## Proteins of the pig right ventricle [1-252 of 5044]

Biopsies from the muscular free wall of the pig right ventricle were snap-frozen, extracted with a detergent buffer, digested, fractionated at high pH and measured by label-free LC-MS/MS. The right ventricle pumps blood into the lungs at lower pressure than the left ventricle does into the body.

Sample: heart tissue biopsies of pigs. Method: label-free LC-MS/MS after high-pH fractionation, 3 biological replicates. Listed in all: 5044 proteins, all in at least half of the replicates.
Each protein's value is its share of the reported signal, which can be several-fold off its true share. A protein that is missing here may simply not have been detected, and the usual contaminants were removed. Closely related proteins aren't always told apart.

| Rank | Gene name | Protein id | Name | Share (%) |
| --- | --- | --- | --- | --- |
| 1 | MYH7 | P79293 | Myosin-7 | 7.6 |
| 2 | MYBPC3 | ENSSSCP00000014064 | myosin binding protein C, cardiac | 1.8 |
| 3 | ACTC1 | ENSSSCP00000005172 | Sus scrofa actin, alpha, cardiac muscle 1 (ACTC1), mRNA. | 1.6 |
| 4 | ALB | ENSSSCP00000009549 | albumin | 1.2 |
| 5 | ACO2 | ENSSSCP00000000070 | aconitase 2, mitochondrial | 1.1 |
| 6 | TPM1 | ENSSSCP00000004929 | tropomyosin 1 (alpha) | 1.1 |
| 7 | ATP5A1 | ENSSSCP00000004854 | Sus scrofa ATP synthase, H+ transporting, mitochondrial F1 complex, alpha subunit 1, cardiac muscle (ATP5A1), nuclear gene encoding mitochondrial protein, mRNA. | 0.99 |
| 8 | ATP5B | ENSSSCP00000000432 | ATP synthase subunit beta | 0.98 |
| 9 | MLC2V | ENSSSCP00000010494 | Sus scrofa myosin light chain 2V (MLC2V), mRNA. | 0.95 |
| 10 | IDH2 | ENSSSCP00000002026 | Sus scrofa isocitrate dehydrogenase 2 (NADP+), mitochondrial (IDH2), nuclear gene encoding mitochondrial protein, mRNA. | 0.79 |
| 11 | CKM | ENSSSCP00000021419 | creatine kinase M-type | 0.79 |
| 12 | MYL3 | ENSSSCP00000012076 | myosin, light chain 3, alkali | 0.77 |
| 13 | PKM | ENSSSCP00000002108 | pyruvate kinase, muscle | 0.76 |
| 14 | TF | ENSSSCP00000012406 | Serotransferrin | 0.76 |
| 15 | HADHA | Q29554 | Trifunctional enzyme subunit alpha, mitochondrial | 0.75 |
| 16 | ENO3 | ENSSSCP00000018966 | enolase 3 (beta, muscle) | 0.7 |
| 17 | TNNT2 | ENSSSCP00000026957 | Uncharacterized protein | 0.65 |
| 18 | HBB | ENSSSCP00000015647 | Sus scrofa hemoglobin, beta (HBB), mRNA. | 0.57 |
| 19 | HSPD1 | ENSSSCP00000017033 | heat shock 60kDa protein 1 (chaperonin) | 0.56 |
| 20 | CKMT2 | ENSSSCP00000015023 | Sus scrofa creatine kinase, mitochondrial 2 (sarcomeric) (CKMT2), nuclear gene encoding mitochondrial protein, mRNA. | 0.55 |
| 21 | HBA | ENSSSCP00000008517 | Hemoglobin subunit alpha | 0.55 |
| 22 | OGDH | ENSSSCP00000017733 | Uncharacterized protein | 0.55 |
| 23 | GOT1 | P00503 | Aspartate aminotransferase, cytoplasmic | 0.55 |
| 24 | SLC25A4 | ENSSSCP00000016732 | solute carrier family 25 (mitochondrial carrier | 0.54 |
| 25 | FLNC | ENSSSCP00000017562 | filamin C, gamma | 0.53 |
| 26 | MDH2 | ENSSSCP00000025866 | Sus scrofa malate dehydrogenase 2, NAD (mitochondrial) (MDH2), nuclear gene encoding mitochondrial protein, mRNA. | 0.51 |
| 27 | HADHB | ENSSSCP00000009135 | hydroxyacyl-CoA dehydrogenase/3-ketoacyl-CoA thiolase/enoyl-CoA hydratase (trifunctional protein), beta subunit | 0.49 |
| 28 | TPI1 | ENSSSCP00000000730 | Sus scrofa triosephosphate isomerase 1 (TPI1), mRNA. | 0.48 |
| 29 | HADH | ENSSSCP00000009757 | Sus scrofa hydroxyacyl-CoA dehydrogenase (HADH), nuclear gene encoding mitochondrial protein, mRNA. | 0.44 |
| 30 | ENSSSCG00000027969 | ENSSSCP00000019234 | AHNAK nucleoprotein | 0.43 |
| 31 | PYGB | ENSSSCP00000013849 | phosphorylase, glycogen | 0.43 |
| 32 | LDB3 | ENSSSCP00000011047 | LIM domain binding 3 | 0.43 |
| 33 | ACAA2 | ENSSSCP00000004865 | Sus scrofa acetyl-CoA acyltransferase 2 (ACAA2), nuclear gene encoding mitochondrial protein, mRNA. | 0.42 |
| 34 | TNNI3 | ENSSSCP00000019712 | troponin I type 3 (cardiac) | 0.41 |
| 35 | HSPA8 | ENSSSCP00000016063 | Uncharacterized protein | 0.41 |
| 36 | GAPDH | P00355 | Glyceraldehyde-3-phosphate dehydrogenase | 0.41 |
| 37 | DLAT | ENSSSCP00000015954 | Sus scrofa dihydrolipoamide S-acetyltransferase (DLAT), nuclear gene encoding mitochondrial protein, mRNA. | 0.4 |
| 38 | SDHA | Q0QF01 | Succinate dehydrogenase [ubiquinone] flavoprotein subunit, mitochondrial | 0.4 |
| 39 | UQCRC1 | ENSSSCP00000012109 | ubiquinol-cytochrome c reductase core protein I | 0.39 |
| 40 | GOT2 | ENSSSCP00000003017 | glutamic-oxaloacetic transaminase 2, mitochondrial | 0.38 |
| 41 | FH | P10173 | Fumarate hydratase, mitochondrial | 0.38 |
| 42 | CBPG | ENSSSCP00000008488 | sarcalumenin | 0.38 |
| 43 | PGK1 | ENSSSCP00000013238 |  | 0.38 |
| 44 | ENSSSCG00000005849 | ENSSSCP00000006259 | tubulin, beta 4B class IVb | 0.38 |
| 45 | SPTAN1 | ENSSSCP00000006058 | Uncharacterized protein | 0.37 |
| 46 | MYOM2 | ENSSSCP00000016687 | Uncharacterized protein | 0.37 |
| 47 | CRYAB | ENSSSCP00000015948 | Alpha-crystallin B chain | 0.36 |
| 48 | GPI | P08059 | Glucose-6-phosphate isomerase | 0.36 |
| 49 | MYOM1 | ENSSSCP00000003999 | myomesin 1 | 0.36 |
| 50 | PDHB | ENSSSCP00000020660 | Sus scrofa pyruvate dehydrogenase (lipoamide) beta (PDHB), nuclear gene encoding mitochondrial protein, mRNA. | 0.36 |
| 51 | PDHA1 | ENSSSCP00000021757 | pyruvate dehydrogenase (lipoamide) alpha 1 | 0.35 |
| 52 | DLD | ENSSSCP00000016374 | Sus scrofa dihydrolipoamide dehydrogenase (DLD), mRNA. | 0.35 |
| 53 | VIM | P02543 | Vimentin | 0.34 |
| 54 | HSPA9 | ENSSSCP00000015252 | Stress-70 protein, mitochondrial | 0.34 |
| 55 | VCL | P26234 | Vinculin | 0.34 |
| 56 | ATP5O | ENSSSCP00000012823 | Sus scrofa ATP synthase H+-transporting mitochondrial F1 complex O subunit (LOC733678), nuclear gene encoding mitochondrial protein, mRNA. | 0.32 |
| 57 | IDH3A | ENSSSCP00000001919 | isocitrate dehydrogenase 3 (NAD+) alpha | 0.32 |
| 58 | ETFA | ENSSSCP00000002037 | Sus scrofa electron-transfer-flavoprotein, alpha polypeptide (ETFA), nuclear gene encoding mitochondrial protein, mRNA. | 0.32 |
| 59 | AIFM1 | ENSSSCP00000013456 | apoptosis-inducing factor, mitochondrion-associated, 1 | 0.31 |
| 60 | ENSSSCG00000028568 | ENSSSCP00000008216 | Sus scrofa heat shock 27kDa protein 1 (Hsp27), mRNA. | 0.31 |
| 61 | ENSSSCG00000015070 | ENSSSCP00000015994 | Apolipoprotein A-I Truncated apolipoprotein A-I | 0.31 |
| 62 | MDH1 | ENSSSCP00000021561 | malate dehydrogenase, cytoplasmic | 0.31 |
| 63 | ACADVL | ENSSSCP00000024911 | Uncharacterized protein | 0.3 |
| 64 | TUFM | ENSSSCP00000008332 | Tu translation elongation factor, mitochondrial | 0.3 |
| 65 | SUCLG2 | ENSSSCP00000012257 | succinate-CoA ligase, GDP-forming, beta subunit | 0.29 |
| 66 | NDUFS1 | ENSSSCP00000017086 | NADH dehydrogenase (ubiquinone) Fe-S protein 1, 75kDa (NADH-coenzyme Q reductase) | 0.29 |
| 67 | ANXA2 | ENSSSCP00000004935 | annexin A2 | 0.28 |
| 68 | PYGM | ENSSSCP00000013848 | phosphorylase, glycogen, muscle | 0.28 |
| 69 | ACAT1 | ENSSSCP00000025827 | acetyl-CoA acetyltransferase 1 | 0.28 |
| 70 | ETFB | Q6UAQ8 | Electron transfer flavoprotein subunit beta | 0.28 |
| 71 | LOC407246 | ENSSSCP00000024847 | Sus scrofa lactate dehydrogenase B (LDHB), mRNA. | 0.27 |
| 72 | TNNC1 | P63317 | Troponin C, slow skeletal and cardiac muscles | 0.27 |
| 73 | UQCRC2 | ENSSSCP00000008374 | Uncharacterized protein | 0.27 |
| 74 | LMNA | ENSSSCP00000006923 | Sus scrofa lamin A/C (LMNA), mRNA. | 0.26 |
| 75 | TUBA4A | ENSSSCP00000017179 | Tubulin alpha-1A chain | 0.25 |
| 76 | CAMK2D | ENSSSCP00000009730 | Sus scrofa calcium/calmodulin-dependent protein kinase II delta (CAMK2D), mRNA. | 0.24 |
| 77 | DES | P02540 | Desmin | 0.24 |
| 78 | SLC25A3 | ENSSSCP00000000949 | solute carrier family 25 (mitochondrial carrier | 0.23 |
| 79 | ENSSSCG00000030304 | ENSSSCP00000027365 | Uncharacterized protein | 0.23 |
| 80 | ENSSSCG00000027085 | ENSSSCP00000021980 | ubiquinol-cytochrome c reductase, Rieske iron-sulfur polypeptide 1 | 0.23 |
| 81 | ACADSB | ENSSSCP00000011432 | acyl-CoA dehydrogenase, short/branched chain | 0.23 |
| 82 | IMMT | ENSSSCP00000027120 | inner membrane protein, mitochondrial | 0.23 |
| 83 | ENSSSCG00000025525 | ENSSSCP00000024062 |  | 0.23 |
| 84 | IDH3B | ENSSSCP00000007635 | Sus scrofa isocitrate dehydrogenase 3 (NAD+) beta (IDH3B), nuclear gene encoding mitochondrial protein, mRNA. | 0.23 |
| 85 | ACSL1 | ENSSSCP00000016726 | Sus scrofa acyl-CoA synthetase long-chain family member 1 (ACSL1), mRNA. | 0.23 |
| 86 | ATP1A1 | ENSSSCP00000007190 | Sus scrofa ATPase, Na+/K+ transporting, alpha 1 polypeptide (ATP1A1), mRNA. | 0.23 |
| 87 | PRDX3 | ENSSSCP00000011381 | peroxiredoxin 3 | 0.23 |
| 88 | MYH9 | ENSSSCP00000000149 | myosin, heavy chain 9, non-muscle | 0.23 |
| 89 | ENSSSCG00000026242 | ENSSSCP00000019149 | Uncharacterized protein | 0.23 |
| 90 | NEBL | ENSSSCP00000011828 |  | 0.23 |
| 91 | NNT | ENSSSCP00000017885 |  | 0.23 |
| 92 | ACADL | P79274 | Long-chain specific acyl-CoA dehydrogenase, mitochondrial | 0.23 |
| 93 | PGAM1 | ENSSSCP00000011206 | phosphoglycerate mutase 1 (brain) | 0.22 |
| 94 | HSP90AB1 | ENSSSCP00000001854 | Sus scrofa heat shock 90kD protein 1, beta (HSPCB), mRNA. | 0.22 |
| 95 | DLST | ENSSSCP00000002572 | Sus scrofa dihydrolipoamide S-succinyltransferase (E2 component of 2-oxo-glutarate complex) (DLST), nuclear gene encoding mitochondrial protein, mRNA. | 0.22 |
| 96 | ATP5F1 | ENSSSCP00000007242 | ATP synthase, H+ transporting, mitochondrial Fo complex, subunit B1 | 0.22 |
| 97 | ALDOC | ENSSSCP00000018818 | Sus scrofa aldolase C, fructose-bisphosphate (ALDOC), mRNA. | 0.21 |
| 98 | YWHAZ | ENSSSCP00000006472 | Uncharacterized protein | 0.21 |
| 99 | ETFDH | ENSSSCP00000009469 | electron-transferring-flavoprotein dehydrogenase | 0.21 |
| 100 | SUCLA2 | ENSSSCP00000010036 | succinate-CoA ligase, ADP-forming, beta subunit | 0.21 |
| 101 | VDAC1 | ENSSSCP00000015206 | Sus scrofa voltage-dependent anion channel 1 (VDAC1), nuclear gene encoding mitochondrial protein, mRNA. | 0.21 |
| 102 | HSPA5 | ENSSSCP00000006000 | heat shock 70kDa protein 5 (glucose-regulated protein, 78kDa) | 0.2 |
| 103 | ACADM | ENSSSCP00000004085 | Sus scrofa acyl-CoA dehydrogenase, C-4 to C-12 straight chain (ACADM), nuclear gene encoding mitochondrial protein, mRNA. | 0.19 |
| 104 | HSP90B1 | ENSSSCP00000000906 | heat shock protein 90kDa beta (Grp94), member 1 | 0.19 |
| 105 | OXCT1 | ENSSSCP00000017870 | Sus scrofa 3-oxoacid CoA transferase 1 (OXCT1), nuclear gene encoding mitochondrial protein, mRNA. | 0.19 |
| 106 | PDIA3 | ENSSSCP00000005064 | Sus scrofa protein disulfide isomerase family A, member 3 (PDIA3), mRNA. | 0.19 |
| 107 | HSPE1 | ENSSSCP00000017034 | heat shock 10kDa protein 1 | 0.19 |
| 108 | SDHB | ENSSSCP00000022052 | succinate dehydrogenase complex, subunit B, iron sulfur (Ip) | 0.19 |
| 109 | CSRP3 | ENSSSCP00000014190 | Sus scrofa cysteine and glycine-rich protein 3 (cardiac LIM protein) (CSRP3), mRNA. | 0.18 |
| 110 | ECHS1 | ENSSSCP00000011503 |  | 0.18 |
| 111 | ENSSSCG00000000388 | ENSSSCP00000000410 | citrate synthase | 0.18 |
| 112 | AGL | ENSSSCP00000007326 | amylo-alpha-1, 6-glucosidase, 4-alpha-glucanotransferase | 0.18 |
| 113 | EEF2 | ENSSSCP00000023888 | eukaryotic translation elongation factor 2 | 0.18 |
| 114 | PGM1 | ENSSSCP00000004124 | phosphoglucomutase 1 | 0.18 |
| 115 | MSN | ENSSSCP00000013160 | moesin | 0.18 |
| 116 | PGAM2 | ENSSSCP00000017710 | Sus scrofa phosphoglycerate mutase 2 (muscle) (PGAM2), mRNA. | 0.18 |
| 117 | HSPB6 | ENSSSCP00000027595 | heat shock protein, alpha-crystallin-related, B6 | 0.18 |
| 118 | CAST | ENSSSCP00000015070 | Sus scrofa calpastatin (CAST), mRNA. | 0.18 |
| 119 | ANXA6 | ENSSSCP00000018105 |  | 0.18 |
| 120 | ATP5L | ENSSSCP00000023926 | Sus scrofa ATP synthase, H+ transporting, mitochondrial Fo complex, subunit G (ATP5L), nuclear gene encoding mitochondrial protein, mRNA. | 0.18 |
| 121 | ENSSSCG00000020682 | ENSSSCP00000021755 | Uncharacterized protein | 0.18 |
| 122 | DECR1 | ENSSSCP00000006535 | Sus scrofa 2,4-dienoyl CoA reductase 1, mitochondrial (DECR1), nuclear gene encoding mitochondrial protein, mRNA. | 0.17 |
| 123 | ENSSSCG00000009851 | ENSSSCP00000010514 | phosphatidylethanolamine binding protein 1 | 0.17 |
| 124 | HK1 | ENSSSCP00000010931 | hexokinase 1 | 0.17 |
| 125 | SOD2 | ENSSSCP00000027960 | superoxide dismutase 2, mitochondrial | 0.17 |
| 126 | ORM1 | ENSSSCP00000005884 | Uncharacterized protein | 0.17 |
| 127 | VDAC2 | Q9MZ15 | Non-selective voltage-gated ion channel VDAC2 | 0.17 |
| 128 | IDH3G | ENSSSCP00000013592 | isocitrate dehydrogenase 3 (NAD+) gamma | 0.16 |
| 129 | ATP2A1 | ENSSSCP00000008334 | Sus scrofa ATPase, Ca++ transporting, cardiac muscle, fast twitch 1 (ATP2A1), mRNA. | 0.16 |
| 130 | AK1 | P00571 | Adenylate kinase isoenzyme 1 | 0.16 |
| 131 | COX4I1 | ENSSSCP00000022554 | cytochrome c oxidase subunit IV isoform 1 | 0.16 |
| 132 | TPM2 | ENSSSCP00000005709 | Sus scrofa tropomyosin 2 (beta) (TPM2), mRNA. | 0.16 |
| 133 | ENSSSCG00000000719 | ENSSSCP00000000766 | Uncharacterized protein | 0.16 |
| 134 | TLN1 | ENSSSCP00000005711 | talin 1 | 0.15 |
| 135 | DHRS4 | ENSSSCP00000002200 | Sus scrofa dehydrogenase/reductase (SDR family) member 4 (DHRS4), mRNA. | 0.15 |
| 136 | DSP | ENSSSCP00000001096 | desmoplakin | 0.15 |
| 137 | COQ9 | ENSSSCP00000023624 | coenzyme Q9 | 0.15 |
| 138 | NDUFV1 | ENSSSCP00000013713 | NADH dehydrogenase (ubiquinone) flavoprotein 1, 51kDa | 0.15 |
| 139 | PHB2 | ENSSSCP00000026414 | prohibitin 2 | 0.15 |
| 140 | PARK7 | ENSSSCP00000003670 | protein DJ-1 | 0.14 |
| 141 | PDLIM5 | ENSSSCP00000009802 | PDZ and LIM domain 5 | 0.14 |
| 142 | ATP5ME | Q9MYT8 | ATP synthase F(0) complex subunit e, mitochondrial | 0.14 |
| 143 | EHD2 | ENSSSCP00000022001 | EH-domain containing 2 | 0.14 |
| 144 | COX5A | ENSSSCP00000020264 | cytochrome c oxidase subunit Va | 0.14 |
| 145 | ANXA5 | ENSSSCP00000009706 | annexin A5 | 0.14 |
| 146 | ACTG1 | ENSSSCP00000028087 | Actin, cytoplasmic 1 | 0.14 |
| 147 | COL6A3 | ENSSSCP00000027868 | Uncharacterized protein | 0.14 |
| 148 | RYR2 | ENSSSCP00000010815 | ryanodine receptor 2 (cardiac) | 0.14 |
| 149 | ENSSSCG00000024087 | ENSSSCP00000020410 | Uncharacterized protein | 0.14 |
| 150 | GPD1L | ENSSSCP00000025060 | glycerol-3-phosphate dehydrogenase 1-like | 0.14 |
| 151 | HPX | ENSSSCP00000015556 | hemopexin | 0.14 |
| 152 | PDLIM1 | ENSSSCP00000011180 |  | 0.14 |
| 153 | ATP5J | ENSSSCP00000023528 | ATP synthase-coupling factor 6, mitochondrial | 0.14 |
| 154 | PRDX2 | ENSSSCP00000014605 | peroxiredoxin 2 | 0.13 |
| 155 | NDUFA4 | ENSSSCP00000024241 | Sus scrofa NADH dehydrogenase (ubiquinone) 1 alpha subcomplex, 4, 9kDa (NDUFA4), nuclear gene encoding mitochondrial protein, mRNA. | 0.13 |
| 156 | HSDL2 | ENSSSCP00000005864 | hydroxysteroid dehydrogenase like 2 | 0.13 |
| 157 | EEF1A1 | ENSSSCP00000004843 | Sus scrofa eukaryotic translation elongation factor 1 alpha 1 (EEF1A1), mRNA. | 0.13 |
| 158 | SERPINA3-3 | ENSSSCP00000002691 | Uncharacterized protein | 0.13 |
| 159 | ALDH4A1 | ENSSSCP00000025588 | aldehyde dehydrogenase 4 family, member A1 | 0.13 |
| 160 | HSD17B10 | ENSSSCP00000013119 | hydroxysteroid (17-beta) dehydrogenase 10 | 0.13 |
| 161 | AHSG | ENSSSCP00000012570 | alpha-2-HS-glycoprotein | 0.13 |
| 162 | A2M | ENSSSCP00000000701 | alpha-2-macroglobulin | 0.13 |
| 163 | DPYSL2 | ENSSSCP00000024202 | dihydropyrimidinase-like 2 | 0.13 |
| 164 | CASQ2 | ENSSSCP00000007195 | Calsequestrin-2 | 0.13 |
| 165 | A1BG | ENSSSCP00000004323 | alpha-1-B glycoprotein | 0.12 |
| 166 | COX6B | ENSSSCP00000003131 | Sus scrofa COX6B protein (COX6B), mRNA. | 0.12 |
| 167 | PFKM | ENSSSCP00000021675 | phosphofructokinase, muscle | 0.12 |
| 168 | COX5B | Q5S3G4 | Cytochrome c oxidase subunit 5B, mitochondrial | 0.12 |
| 169 | PRDX6 | ENSSSCP00000026977 | Sus scrofa peroxiredoxin 6 (PRDX6), mRNA. | 0.12 |
| 170 | COX6C | ENSSSCP00000006482 | cytochrome c oxidase subunit VIc | 0.12 |
| 171 | LDHB | P00336 | L-lactate dehydrogenase B chain | 0.12 |
| 172 | PDHX | ENSSSCP00000014131 | pyruvate dehydrogenase complex, component X | 0.12 |
| 173 | PPIA | P62936 | Peptidyl-prolyl cis-trans isomerase A | 0.12 |
| 174 | PHB | ENSSSCP00000018597 | Uncharacterized protein | 0.12 |
| 175 | ENSSSCG00000028002 | ENSSSCP00000024958 | Uncharacterized protein | 0.12 |
| 176 | TMOD1 | ENSSSCP00000024146 | Uncharacterized protein | 0.12 |
| 177 | VCP | ENSSSCP00000005692 | Sus scrofa valosin containing protein (VCP), mRNA. | 0.12 |
| 178 | ENSSSCG00000021111 | ENSSSCP00000010316 | Uncharacterized protein | 0.12 |
| 179 | PLIN4 | ENSSSCP00000014361 | perilipin 4 | 0.11 |
| 180 | IVD | ENSSSCP00000005145 | isovaleryl-CoA dehydrogenase | 0.11 |
| 181 | PRKAR2A | ENSSSCP00000012116 | Sus scrofa protein kinase, cAMP-dependent, regulatory, type II, alpha (PRKAR2A), mRNA. | 0.11 |
| 182 | CFL2 | Q5G6V9 | Cofilin-2 | 0.11 |
| 183 | SUCLG1 | ENSSSCP00000008807 | succinate-CoA ligase, alpha subunit | 0.11 |
| 184 | HSPA1L | ENSSSCP00000020097 | Sus scrofa heat shock protein 70.2 (HSP70.2), mRNA. | 0.11 |
| 185 | AKR1B1 | ENSSSCP00000017525 | Sus scrofa aldose reductase (ALR2), mRNA. | 0.11 |
| 186 | DHRS11 | ENSSSCP00000018744 | dehydrogenase/reductase (SDR family) member 11 | 0.11 |
| 187 | HP | ENSSSCP00000002967 | Sus scrofa haptoglobin (HP), mRNA. | 0.11 |
| 188 | ATP5IF1 | Q29307 | ATPase inhibitor, mitochondrial | 0.11 |
| 189 | MYL4 | F1RRT2 | Myosin light chain 4 | 0.11 |
| 190 | ALDH6A1 | ENSSSCP00000002556 | aldehyde dehydrogenase 6 family, member A1 | 0.11 |
| 191 | CPT1B | ENSSSCP00000027987 | carnitine palmitoyltransferase 1B (muscle) | 0.11 |
| 192 | CAVIN2 | ENSSSCP00000022203 | Uncharacterized protein | 0.11 |
| 193 | HMGB1 | ENSSSCP00000009955 | high mobility group box 1 | 0.1 |
| 194 | TMSB4X | ENSSSCP00000012901 | Sus scrofa thymosin beta 4, X-linked (TMSB4X), mRNA. | 0.1 |
| 195 | HIST1H1D | ENSSSCP00000001206 | Sus scrofa histone H1.3-like protein (LOC595122), mRNA. | 0.1 |
| 196 | SLC25A12 | ENSSSCP00000020443 | solute carrier family 25 (aspartate/glutamate carrier), member 12 | 0.1 |
| 197 | NCEH1 | ENSSSCP00000012526 | neutral cholesterol ester hydrolase 1 | 0.1 |
| 198 | UBA1 | ENSSSCP00000013057 | ubiquitin-like modifier activating enzyme 1 | 0.1 |
| 199 | GC | ENSSSCP00000025514 | Uncharacterized protein | 0.1 |
| 200 | LONP1 | ENSSSCP00000014373 | Sus scrofa lon peptidase 1, mitochondrial (LONP1), nuclear gene encoding mitochondrial protein, mRNA. | 0.1 |
| 201 | PFN1 | ENSSSCP00000018969 | Uncharacterized protein | 0.1 |
| 202 | NDUFB10 | ENSSSCP00000022054 | NADH dehydrogenase (ubiquinone) 1 beta subcomplex, 10, 22kDa | 0.099 |
| 203 | NDUFS3 | ENSSSCP00000014057 | NADH dehydrogenase (ubiquinone) Fe-S protein 3, 30kDa (NADH-coenzyme Q reductase) | 0.099 |
| 204 | SMYD1 | ENSSSCP00000008770 | SET and MYND domain containing 1 | 0.098 |
| 205 | ENSSSCG00000022343 | ENSSSCP00000024473 | enolase 1, (alpha) | 0.098 |
| 206 | ANK3 | ENSSSCP00000010888 | ankyrin 3, node of Ranvier (ankyrin G) | 0.098 |
| 207 | ACTA1 | ENSSSCP00000010867 | Sus scrofa actin, alpha 1, skeletal muscle (ACTA1), mRNA. | 0.096 |
| 208 | NME2 | Q2EN76 | Nucleoside diphosphate kinase B | 0.096 |
| 209 | ADHFE1 | ENSSSCP00000006624 | alcohol dehydrogenase, iron containing, 1 | 0.096 |
| 210 | ENSSSCG00000030999 | ENSSSCP00000029062 | myosin, heavy chain 6, cardiac muscle, alpha | 0.095 |
| 211 | MYL7 | F1SSF9 | Myosin regulatory light chain 2, atrial isoform | 0.094 |
| 212 | TGM2 | ENSSSCP00000022472 | transglutaminase 2 | 0.094 |
| 213 | FABP5 | ENSSSCP00000006564 | Sus scrofa fatty acid binding protein 5 (psoriasis-associated) (FABP5), mRNA. | 0.094 |
| 214 | ENSSSCG00000003903 | ENSSSCP00000004218 |  | 0.094 |
| 215 | CRAT | ENSSSCP00000006075 | carnitine O-acetyltransferase | 0.093 |
| 216 | FGG | ENSSSCP00000024374 | Sus scrofa fibrinogen gamma chain (FGG), mRNA. | 0.092 |
| 217 | NDUFA8 | ENSSSCP00000005924 | NADH dehydrogenase (ubiquinone) 1 alpha subcomplex, 8, 19kDa | 0.088 |
| 218 | VDAC3 | ENSSSCP00000007488 | Sus scrofa voltage-dependent anion channel 1 pseudogene 5 (VDAC1P5), mRNA. | 0.087 |
| 219 | ACADS | ENSSSCP00000010581 | acyl-CoA dehydrogenase, C-2 to C-3 short chain | 0.086 |
| 220 | HSPB7 | ENSSSCP00000024359 | heat shock 27kDa protein family, member 7 (cardiovascular) | 0.085 |
| 221 | MYH4 | ENSSSCP00000019078 | Sus scrofa myosin, heavy chain 2, skeletal muscle, adult (MYH2), mRNA. | 0.084 |
| 222 | LRPPRC | ENSSSCP00000023826 | leucine-rich pentatricopeptide repeat containing | 0.084 |
| 223 | HNRNPA2B1 | ENSSSCP00000016782 |  | 0.084 |
| 224 | BDH1 | ENSSSCP00000020391 | Uncharacterized protein | 0.084 |
| 225 | CALR | P28491 | Calreticulin | 0.084 |
| 226 | CP | ENSSSCP00000030086 | ceruloplasmin (ferroxidase) | 0.083 |
| 227 | HNRNPK | ENSSSCP00000026450 | heterogeneous nuclear ribonucleoprotein K | 0.083 |
| 228 | ENSSSCG00000025104 | ENSSSCP00000020095 | Uncharacterized protein | 0.082 |
| 229 | TUBB | Q767L7 | Tubulin beta chain | 0.08 |
| 230 | PCCB | ENSSSCP00000012423 | Sus scrofa propionyl CoA carboxylase, beta polypeptide (PCCB), nuclear gene encoding mitochondrial protein, mRNA. | 0.079 |
| 231 | ACSS1 | ENSSSCP00000007596 | acyl-CoA synthetase short-chain family member 1 | 0.079 |
| 232 | ACO1 | ENSSSCP00000024376 | aconitase 1, soluble | 0.079 |
| 233 | ENSSSCG00000002348 | ENSSSCP00000002547 | acyl-CoA thioesterase 6 | 0.078 |
| 234 | GLUD1 | ENSSSCP00000011056 | Sus scrofa glutamate dehydrogenase 1 (GLUD1), nuclear gene encoding mitochondrial protein, mRNA. | 0.078 |
| 235 | ACY1 | ENSSSCP00000025679 | Sus scrofa aminoacylase 1 (ACY1), mRNA. | 0.077 |
| 236 | GDI2 | ENSSSCP00000011877 | GDP dissociation inhibitor 2 | 0.077 |
| 237 | HINT2 | ENSSSCP00000005717 | histidine triad nucleotide binding protein 2 | 0.077 |
| 238 | NUDFV2 | ENSSSCP00000003989 | NADH dehydrogenase (ubiquinone) flavoprotein 2, 24kDa | 0.077 |
| 239 | LAMC1 | ENSSSCP00000016491 | laminin, gamma 1 (formerly LAMB2) | 0.077 |
| 240 | XIRP1 | ENSSSCP00000012011 | xin actin-binding repeat containing 1 | 0.076 |
| 241 | ENSSSCG00000014264 | ENSSSCP00000015173 | histidine triad nucleotide binding protein 1 | 0.076 |
| 242 | LDHA | ENSSSCP00000014202 | Sus scrofa lactate dehydrogenase A (LDHA), mRNA. | 0.076 |
| 243 | C3 | ENSSSCP00000014399 | complement component 3 | 0.075 |
| 244 | CCT2 | ENSSSCP00000000527 | Sus scrofa chaperonin containing TCP1, subunit 2 (beta) (CCT2), mRNA. | 0.075 |
| 245 | COL14A1 | ENSSSCP00000006405 | collagen, type XIV, alpha 1 | 0.075 |
| 246 | ACTN2 | ENSSSCP00000010818 | actinin, alpha 2 | 0.074 |
| 247 | ACOT9 | ENSSSCP00000012957 | acyl-CoA thioesterase 9 | 0.074 |
| 248 | HRC | ENSSSCP00000003423 | histidine rich calcium binding protein | 0.073 |
| 249 | FGB | ENSSSCP00000009601 | Sus scrofa fibrinogen beta chain (FGB), mRNA. | 0.073 |
| 250 | NIT2 | ENSSSCP00000012751 | nitrilase family, member 2 | 0.072 |
| 251 | REEP5 | ENSSSCP00000027111 | receptor accessory protein 5 | 0.072 |
| 252 | ALDH3A2 | ENSSSCP00000019116 | aldehyde dehydrogenase 3 family, member A2 | 0.072 |

Sarcomeric proteins lead the list, including MYH7, cardiac myosin-binding protein C, cardiac actin, tropomyosin, MLC2V and MYL3, together with enzymes of fatty acid oxidation and the citric acid cycle. Albumin, transferrin and haemoglobin are blood-derived.